== LSS, Terpene cyclase/mutase family member, Sus scrofa ==

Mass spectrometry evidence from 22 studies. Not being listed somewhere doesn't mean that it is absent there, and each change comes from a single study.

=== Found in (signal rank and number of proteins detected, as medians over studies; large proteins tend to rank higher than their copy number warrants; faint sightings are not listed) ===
- anterior pituitary cells | no. 260 of 6400 (1 study)
- cecum | no. 550 of 3500 (1 study)
- liver | no. 610 of 3700 (2 studies, 220 to 1000)
- stomach pylorus | no. 560 of 3000 (1 study)
- pancreatic ductal organoids | no. 1000 of 8300 (1 study)
- endometrium | no. 820 of 5100 (1 study)
- ileum | no. 700 of 3300 (1 study)
- breast | no. 590 of 2200 (1 study)
- duodenum | no. 790 of 3500 (1 study)
- pancreas | no. 1200 of 6500 (2 studies, 1100 to 1300)
- granulosa cells | no. 960 of 3700 (2 studies, 520 to 1400)
- proximal colon | no. 950 of 3500 (1 study)
- caudate nucleus | no. 1300 of 5100 (1 study)
- peripheral blood mononuclear cells | no. 1000 of 2800 (1 study)
- distal colon | no. 1200 of 3200 (1 study)
- lung lower lobe | no. 1200 of 3200 (1 study)
- stomach fundus | no. 1100 of 2400 (1 study)
- jejunum | no. 1400 of 3500 (1 study)
- lung | no. 1900 of 6100 (1 study)
- cerebral cortex | no. 1600 of 4600 (1 study)
- oocytes | no. 1100 of 1700 (1 study)
- lung upper lobe | no. 1400 of 2900 (1 study)
- lung | no. 2100 of 4600 (1 study)
- kidney | no. 1800 of 3300 (1 study)
- pituitary gland | no. 2600 of 6400 (1 study)

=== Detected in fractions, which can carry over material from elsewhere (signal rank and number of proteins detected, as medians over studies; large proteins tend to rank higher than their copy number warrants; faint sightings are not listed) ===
- liver, microsomes | no. 140 of 1800 (1 study)
- liver, microsomes | no. 190 of 1600 (1 study)

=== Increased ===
- skeletal muscle (tibialis cranialis) of 3.5-month-old pigs; Duchenne muscular dystrophy model (DMD exon 52 deletion) vs wild type: 1.6x (n=3)